cca Multifunctional CCA protein in Pseudomonas aeruginosa

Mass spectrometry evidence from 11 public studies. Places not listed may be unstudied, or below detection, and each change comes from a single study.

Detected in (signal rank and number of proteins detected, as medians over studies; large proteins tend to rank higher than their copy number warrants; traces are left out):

cultured cells (Pseudomonas aeruginosa with Pseudomonas phage WCHPA-P1) — #1200 of 3400 (1 study)
cultured cells — #1700 of 3100 (10 studies, middle half 1600 to 2000)
cultured cells (Pseudomonas aeruginosa with Pseudomonas phage phiKZ) — #2200 of 3300 (1 study)

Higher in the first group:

10 µM calprotectin vs untreated [Pseudomonas aeruginosa PA14 cells grown in metal-replete chemically defined medium]: 2.1-fold (n=5)
oxaborole-resistant mutant 5 vs wild type [Pseudomonas aeruginosa cultured in LB medium to early stationary phase]: 2.2-fold (n=4)
oxaborole-resistant mutant 7 vs wild type [Pseudomonas aeruginosa cultured in LB medium to early stationary phase]: 2.1-fold (n=4)
oxaborole-resistant mutant 10 vs wild type [Pseudomonas aeruginosa cultured in LB medium to early stationary phase]: 2.2-fold (n=4)
oxaborole-resistant mutant 11 vs wild type [Pseudomonas aeruginosa cultured in LB medium to early stationary phase]: 2.3-fold (n=4)